## RGD1562502 – RGD1562502 protein, Rattus norvegicus

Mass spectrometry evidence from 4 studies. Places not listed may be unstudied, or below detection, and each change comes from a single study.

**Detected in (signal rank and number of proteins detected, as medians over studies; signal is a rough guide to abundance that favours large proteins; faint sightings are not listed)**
* thymus | #1500 of 3800 (1 study)
* heart left ventricle | #2200 of 3300 (1 study)
* oligodendrocyte precursor cells | #2400 of 3400 (1 study)
* spermatids | #2800 of 4200 (1 study)
* spermatocytes | #2900 of 4300 (1 study)
* Sertoli cells | #3100 of 4400 (1 study)